**UNC119 – Protein unc-119 homolog A, Homo sapiens**

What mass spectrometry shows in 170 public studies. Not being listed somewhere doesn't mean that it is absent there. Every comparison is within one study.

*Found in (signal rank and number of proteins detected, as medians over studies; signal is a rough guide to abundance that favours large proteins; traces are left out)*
• retina  no. 660 of 4100 (2 studies, 330 to 980)
• meninges  no. 800 of 3100 (1 study)
• SW1463 cells  no. 1800 of 8600 (1 study)
• medulloblastoma  no. 2400 of 8200 (1 study)
• medulloblastoma tumor  no. 2400 of 8300 (1 study)
• iPSC-derived midbrain dopaminergic neurons  no. 2200 of 6800 (2 studies, 1300 to 3200)
• liver endothelial cells  no. 2600 of 8400 (1 study)
• K029A cells  no. 2400 of 6600 (1 study)
• PSN1 cells  no. 2800 of 8900 (1 study)
• blood outgrowth endothelial cells  no. 2800 of 8300 (1 study)
• kidney endothelial cells  no. 2800 of 8500 (1 study)
• iPSC-derived macrophages  no. 2300 of 5300 (1 study)
• QBI-293 cells  no. 2700 of 7000 (1 study)
• lung endothelial cells  no. 3000 of 8500 (1 study)
• brain endothelial cells  no. 3100 of 8500 (1 study)
• BE(2)-C cells  no. 3000 of 7400 (1 study)
• breast tumor  no. 2300 of 4100 (1 study)
• neutrophils  no. 2500 of 5000 (1 study)
• cardiac endothelial cells  no. 3300 of 8400 (1 study)
• aortic endothelial cells  no. 3400 of 8600 (1 study)
• skull  no. 2100 of 3300 (1 study)
• iPSC-derived neurons  no. 3400 of 8100 (3 studies, 1800 to 4600)
• T2 cells  no. 2700 of 4700 (1 study)
• DU145 cells  no. 3100 of 6000 (1 study)
• blood neutrophils  no. 2500 of 4000 (1 study)
• thoracic aorta  no. 3400 of 6800 (1 study)
• MCF-7 cells  no. 3600 of 7400 (7 studies, 1500 to 5200)
• oral squamous cell carcinoma  no. 2800 of 4600 (1 study)
• dentate gyrus  no. 3000 of 4900 (1 study)
• trophectoderm-like cells  no. 4000 of 8600 (1 study)
• SH-SY5Y cells  no. 3800 of 8000 (8 studies, middle half 3000 to 4300)
• peripheral blood leukemia cells  no. 3300 of 5800 (1 study)
• T cells  no. 2900 of 4400 (1 study)
• neural progenitor cells  no. 3700 of 7300 (3 studies, 3600 to 4100)
• HMy2.C1R cells  no. 3900 of 7700 (1 study)
• A549 cells  no. 3900 of 8000 (5 studies, 3400 to 6400)
• RC-K8 cells  no. 3900 of 7800 (1 study)
• CD4+ CAR-T cells  no. 3200 of 5100 (1 study)
• MRC-5 cells  no. 3400 of 5900 (1 study)
• iPSC-derived cardiomyocytes  no. 4200 of 8600 (2 studies, 3600 to 4700)
• HEK293T cells  no. 4000 of 8100 (7 studies, 1700 to 5400)
• MRC-5 cells (Homo sapiens with Simian adenovirus Y25 with Severe acute respiratory syndrome coronavirus 2)  no. 3500 of 5900 (1 study)
• Ramos cells  no. 3700 of 6800 (1 study)
• Huh7 cells  no. 4300 of 9000 (2 studies, 2000 to 6700)
• MV4-11 cells  no. 3900 of 7400 (3 studies, 1800 to 5600)
• midbrain organoids  no. 3600 of 6300 (1 study)
• microglia  no. 3900 of 7200 (1 study)
• DLD-1 cells  no. 3800 of 6600 (3 studies, 1800 to 6700)
• choroid plexus organoids  no. 3700 of 6300 (1 study)
• Jurkat cells  no. 4100 of 7600 (4 studies, 2900 to 4900)
• iPSC-derived astrocytes  no. 3900 of 6900 (2 studies, 3400 to 4300)
• cerebral organoids  no. 4000 of 7200 (4 studies, 2300 to 4200)
• telencephalic organoids  no. 3600 of 5900 (1 study)
• iPSC-derived midbrain progenitor cells  no. 3900 of 6700 (1 study)
• HCT116 cells  no. 4400 of 8300 (7 studies, 3800 to 5800)
• THP-1 cells  no. 4000 of 6600 (2 studies, 3900 to 4000)
• induced pluripotent stem cells  no. 4300 of 7800 (11 studies, middle half 3900 to 4800)
• neurons  no. 3700 of 5800 (1 study)
• HMC3 cells  no. 4400 of 8200 (1 study)
• K562 cells  no. 4300 of 7700 (3 studies, 4200 to 5200)
• iPSC-derived microglia  no. 4000 of 6700 (2 studies)
• Flp-In 293 cells  no. 4300 of 7700 (1 study)
• double-positive cells  no. 3700 of 5800 (1 study)
• mesenchymal stem cells  no. 4000 of 6300 (1 study)
• induced neurons  no. 4700 of 8700 (2 studies, 4500 to 4900)
• BJ-5ta cells  no. 4000 of 6400 (1 study)
• SK-N-BE(2) cells  no. 4400 of 7600 (1 study)
• HAP1 cells  no. 4600 of 8100 (2 studies, 4100 to 5000)
• U2OS cells  no. 4400 of 7500 (4 studies, 1600 to 5000)
• cortical organoids  no. 4000 of 6100 (1 study)
• HT-1080 cells  no. 4800 of 8900 (1 study)
• iPSC-derived neuronal cells  no. 4500 of 7600 (1 study)
• pancreatic neuroendocrine neoplasm  no. 4300 of 7000 (1 study)
• LPS141 cells  no. 4200 of 6600 (1 study)
• THP-1 macrophages  no. 3900 of 5500 (1 study)
• colon cancer cells  no. 4100 of 6100 (1 study)
• embryonic stem cells  no. 4900 of 9000 (3 studies, 1500 to 5900)
• MCF7 and T47D cells  no. 4500 of 7400 (1 study)
• HEK293 cells  no. 4400 of 7100 (13 studies, middle half 3900 to 4900)
• HT-29 cells  no. 4800 of 8300 (2 studies, 3400 to 6200)
• monocyte-derived macrophages  no. 4000 of 5800 (1 study)
• melanoma cells  no. 4600 of 7400 (1 study)
• HEK293 Flp-In cells  no. 4900 of 8400 (1 study)
• prostate cancer cells  no. 5300 of 9600 (1 study)
• HepG2 cells  no. 4600 of 7300 (1 study)
• RKO cells  no. 4400 of 6700 (2 studies, 3900 to 5000)
• PANC-1 cells  no. 5000 of 8400 (3 studies, 4600 to 5400)
• BT-549 cells  no. 4800 of 7500 (1 study)
• HFFF-TERT fibroblasts (Homo sapiens with Human betaherpesvirus 5)  no. 4900 of 7800 (1 study)
• SNU-C5 cells (Homo sapiens with Escherichia coli)  no. 5300 of 9100 (1 study)
• GSC456 glioblastoma stem cells  no. 4600 of 7000 (1 study)
• SNU-C5 cells  no. 5000 of 8000 (1 study)
• embryoid bodies  no. 4800 of 7200 (1 study)
• cultured cancer cells  no. 5300 of 8300 (1 study)
• Mast97 cells  no. 5400 of 8700 (1 study)
• retinal pigment epithelium  no. 4900 of 7100 (1 study)
• MD55A3 cells  no. 5200 of 7700 (1 study)
• SW620 cells  no. 5000 of 7200 (1 study)
• lentoid bodies  no. 5500 of 8700 (1 study)
• 1321N1 cells  no. 6200 of 11000 (1 study)
• SW480 cells  no. 5500 of 8500 (3 studies, 3700 to 5800)
• KCNR cells  no. 5600 of 8700 (1 study)
• MAST109 cells  no. 5700 of 8700 (1 study)
• lymphoma cell lines  no. 5800 of 9100 (1 study)
• A375 cells  no. 5600 of 8500 (2 studies, 5000 to 6300)
• T-REx-293 cells  no. 5800 of 8900 (1 study)
• NALM-6 cells  no. 5700 of 8100 (1 study)
• MDA-MB-468 cells  no. 6600 of 11000 (1 study)
• foreskin fibroblasts  no. 6100 of 9000 (1 study)
• SK-MEL-28 cells  no. 6900 of 11000 (1 study)
• LS180 cells  no. 7200 of 11000 (1 study)

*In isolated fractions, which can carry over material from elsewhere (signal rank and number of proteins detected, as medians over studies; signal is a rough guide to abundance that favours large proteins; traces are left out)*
• retina, extracellular vesicles  no. 110 of 1300 (1 study)
• retina, lysis buffer extract  no. 960 of 4400 (1 study)
• retina, RIPA buffer extract  no. 1200 of 4600 (1 study)

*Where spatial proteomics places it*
• cytosol  U2OS cells, HEK293 cells
• cytosol, including cytoskeleton  HCC827 cells

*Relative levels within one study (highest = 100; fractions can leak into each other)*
• T47D cells 100, CAL-51 cells 86, MDA-MB-157 cells 82, MCF7 cells 81, down to BT-20 cells 46
• COG-LL-356h cells 100, CCRF-SB cells 95, TALL-104 cells 69, COG-LL-355h cells 66, down to ALL-SIL cells 22
• HEK293T cells 100, CAL-33 cells 76, Jurkat cells 63, SK-N-AS cells 35

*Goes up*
• MG132 vs DMSO in cysteine-free medium, in human HEK293T cells: 1.5× (n=4)
• day 4 vs day 0 of neuronal differentiation, in H9 human embryonic stem cells differentiating into induced neurons by NGN2 induction: 1.3× (n=2)
• day 8 vs day 0 of neuronal differentiation, in H9 human embryonic stem cells differentiating into induced neurons by NGN2 induction: 1.5× (n=2)
• day 10 vs day 0 of neuronal differentiation, in H9 human embryonic stem cells differentiating into induced neurons by NGN2 induction: 1.5× (n=2)
• day 12 vs day 0 of neuronal differentiation, in H9 human embryonic stem cells differentiating into induced neurons by NGN2 induction: 1.3× (n=2)
• iPSC 201B7 vs parental dermal fibroblasts, in human induced pluripotent stem cells 201B7 vs human dermal fibroblasts HDF1388 in culture: 1.9× (n=3)
• palbociclib (7 days) vs DMSO, in serum-containing medium, in human MDA-MB-231 breast cancer cells: 1.3× (n=2)
• LPS (100 ng/ml, 4 h) vs unstimulated, in CD14+ monocytes purified from human peripheral blood and cultured 4 h in RPMI with 5% FCS: 6.1× (n=5)
• sotorasib plus JWJ-01-306 vs sotorasib alone (5 days), in human pancreatic ductal adenocarcinoma cells: 1.6× (n=3)
• day 8 vs day 0 of neuronal induction, 2D culture, in human ReNcell neural stem cells differentiated into neurons: 1.6× (n=2)
• day 18 vs day 0 of neuronal induction, 2D culture, in human ReNcell neural stem cells differentiated into neurons: 1.5× (n=2)
• day 8 vs day 0 of neuronal induction, 3D culture, in human ReNcell neural stem cells differentiated into neurons: 1.4× (n=2)
• day 18 vs day 0 of neuronal induction, 3D culture, in human ReNcell neural stem cells differentiated into neurons: 1.9× (n=2)
• CTCF degradation by IAA (48 h) vs untreated, in human SEM B-cell acute lymphoblastic leukemia cells carrying an auxin-inducible degron on CTCF: 1.4× (n=3)
• differentiated vs undifferentiated, wild type, in human SH-SY5Y neuroblastoma cells: 4.2× (n=3)
• CDS2 knockout vs control sgRNA, in human SK-MEL-2 melanoma cells: quantified only in SK-MEL-2 sgCDS2 (n=4)
• 8 days vs 0 min of differentiation, in human pluripotent stem cells differentiating into cerebral organoids: 1.3× (n=4)

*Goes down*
• prototypic OROV BeAn infection vs mock, in brain organoids derived from human induced pluripotent stem cells: 1.6× (n=3)
• novel reassortant OROV infection vs mock, in brain organoids derived from human induced pluripotent stem cells: 2.5× (n=3)
• DZNep vs vehicle, SARS-CoV-2 infected, in primary normal human bronchial epithelial cells (NHBE) grown in culture: 4.1× (n=6)
• embryoid body differentiation vs undifferentiated stem cells, in embryoid bodies differentiated from human HS980 embryonic stem cells vs human HS980 embryonic stem cells: 1.4× (n=3)
• indisulam (24 h) vs DMSO, in human HCT116 cells: 1.8× (n=6)
• chronic heat stress 39 °C for 1 day vs 37 °C, wild type, in human HEK293T cells: 1.7× (n=3)
• day 14 of neuronal induction vs undifferentiated iPSCs, in human iPSC-derived cells carrying doxycycline-inducible NGN2, cultured feeder-free: 1.6× (n=3)
• day 60 vs day 5 of maturation, wild type, in human iPSC-derived cardiomyocytes: 3× (n=3)
• day 4 of differentiation vs day 0 iPSCs, in human Ff-I01 iPSCs differentiated into hepatocyte-like cells in 2D culture: 1.6× (n=2)
• day 7 of differentiation vs day 0 iPSCs, in human Ff-I01 iPSCs differentiated into hepatocyte-like cells in 2D culture: 1.4× (n=3)
• day 9 of differentiation vs day 0 iPSCs, in human Ff-I01 iPSCs differentiated into hepatocyte-like cells in 2D culture: 1.4× (n=3)
• day 11 of differentiation vs day 0 iPSCs, in human Ff-I01 iPSCs differentiated into hepatocyte-like cells in 2D culture: 1.4× (n=3); this study has 3 more such comparisons
• compound T (48 h) vs DMSO, in human LNCaP cells: 1.8× (n=3)
• long-term estrogen-deprived (LTED) vs parental, both serum-starved and unstimulated, in human MCF7 breast cancer cells: 3.5× (n=3)
• tamoxifen-resistant (TAMR) vs parental, both serum-starved and unstimulated, in human MCF7 breast cancer cells: 3.4× (n=3)
• long-term estrogen-deprived (LTED) cells in their own estrogen-free medium vs parental cells in normal medium, in human MCF7 breast cancer cells: 3× (n=3)
• tamoxifen-resistant (TAMR) cells with 4-hydroxytamoxifen vs parental cells in normal medium, in human MCF7 breast cancer cells: 2.7× (n=3)
• long-term estrogen deprivation vs parental regular medium, in human MCF7 breast cancer cells: 3.4× (n=3)
• sotorasib (5 days) vs DMSO, in human pancreatic ductal adenocarcinoma cells: 1.7× (n=3)
• day 59 duct-like organoids vs day 13 pancreatic progenitors, in pancreatic cells differentiated in vitro from human embryonic stem cell line HUES8: 1.4× (n=3)
• SW620 vs SW480 cells, in human SW620 colorectal adenocarcinoma cells vs human SW480 colorectal adenocarcinoma cells: 1.4× (n=3)

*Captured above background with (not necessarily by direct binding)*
• GFP-TRIB2 pull-down vs GFP alone, in anti-GFP pull-downs from human HEK293T cells transiently expressing GFP-fusion proteins: quantified only in TRIB2 (n=3)
• GPER1-APEX2 proximity labelling vs APEX2-NES control, in streptavidin pull-downs of biotinylated proteins from human HEK293T cells transiently expressing APEX2 fusion proteins: 2.6× (n=3)
• GPER1-APEX2 with estradiol vs APEX2-NES control, in streptavidin pull-downs of biotinylated proteins from human HEK293T cells transiently expressing APEX2 fusion proteins: 2.6× (n=3)

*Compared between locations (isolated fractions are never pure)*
• nucleus vs cytosol, resting cells, in Homo sapiens CD4+ T cells: 2.8× lower (n=3)
• membrane/organelle fraction vs cytosol, resting cells, in Homo sapiens CD4+ T cells: 2.3× lower (n=3)
• hiPS cells vs HEK293 cells, both carrying inducible KRAB-dCas9, in Homo sapiens: 11× higher (n=3)